Saccharomyces cerevisiae 26S proteasome regulatory subunit RPN13 (RPN13)

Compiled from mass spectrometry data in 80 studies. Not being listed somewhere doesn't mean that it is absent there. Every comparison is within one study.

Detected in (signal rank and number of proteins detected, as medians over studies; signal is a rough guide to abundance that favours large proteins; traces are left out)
- meiotic cells: rank 720 of 2600 (1 study)
- cultured cells: rank 1100 of 3200 (71 studies, middle half 750 to 1400)

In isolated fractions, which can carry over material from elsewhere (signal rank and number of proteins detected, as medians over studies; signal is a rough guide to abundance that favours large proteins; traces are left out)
- cultured cells, nucleus: rank 720 of 3300 (1 study)
- cultured cells, cytosol: rank 660 of 2600 (1 study)
- cultured cells, soluble fraction: rank 690 of 2700 (1 study)

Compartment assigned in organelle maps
- proteasome: yeast cells

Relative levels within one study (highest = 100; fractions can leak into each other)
- fractions of cultured cells: whole 100, crude membranes 62, ER membranes, Rtn1 immunoisolation 38, carbonate-washed membranes 23
- fractions of cultured cells: cytosol 100, 1,000 g pellet 54, 3,000 g pellet 48, 6,000 g pellet 38, down to 78,000 g pellet 25

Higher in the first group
- Saccharomyces cerevisiae chemostat cultures at dilution rate 0.2 per hour; nitrogen limitation (C/N 30) vs carbon limitation: 1.5× (n=2)
- Saccharomyces cerevisiae chemostat cultures at dilution rate 0.2 per hour; nitrogen limitation (C/N 50) vs carbon limitation: 1.8× (n=2)
- chromatin fraction of alpha-factor G1-arrested Saccharomyces cerevisiae cells; Zeocin vs untreated, in wild-type cells: 1.5× (n=3)
- Saccharomyces cerevisiae cells; 42 °C for 60 min vs 25 °C, Hsf1-depleted Msn2/4-deleted cells: 1.8× (n=3)
- diploid SK1 budding yeast cells; 10 h vs 0 h in sporulation medium: 1.9× (n=3)
- Saccharomyces cerevisiae cells; UPF3 deletion vs wild type: 1.6× (n=4)
- Saccharomyces cerevisiae BY4741 cells grown in YPD; tif51A-3 eIF5A mutant vs wild-type, both at 25°C: 2× (n=3)
- mitochondria isolated from Saccharomyces cerevisiae YPH499 cells; Sam37 S194E,S199E,T201E phosphomimetic mutant vs wild type, both at 37 °C: 1.5× (n=4)

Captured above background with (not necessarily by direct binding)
- anti-GFP pull-downs from Saccharomyces cerevisiae cells expressing GFP or GFP-Sgt1; GFP-Sgt1 pull-down vs GFP alone, at 30 °C: 2.2× (n=4)
- GFP-trap pull-downs from Saccharomyces cerevisiae W303 cells; Mcm4-GFP pull-down vs untagged control, both with MMS: 3.5× (n=3)
- anti-GFP pull-downs from Saccharomyces cerevisiae cells expressing GFP, induced with galactose for 5 h; GFP-Mrp17 pull-down vs GFP alone: 2.6× (n=4)

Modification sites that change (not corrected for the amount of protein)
- S135 phosphorylation (O13563): Saccharomyces cerevisiae cells grown in SD medium; 8 days of starvation vs exponential growth, both untreated: 2.4× lower (n=3)
- S140 phosphorylation (O13563): Saccharomyces cerevisiae cells grown in SD medium; 8 days of starvation vs exponential growth, both untreated: 2.6× higher (n=3)
- S140 phosphorylation (O13563): Saccharomyces cerevisiae BY4741 cells; starvation vs exponential growth: 7.9× higher (n=2)
- S153 phosphorylation (O13563): W303 Saccharomyces cerevisiae cells synchronized in G1 with alpha factor and released; nocodazole mitotic arrest (90 min) vs early S-phase (30 min) after release from G1: 3.6× higher (n=3)
- S153 phosphorylation (O13563): Saccharomyces cerevisiae BY4741 cells; starvation vs exponential growth: 22× lower (n=2)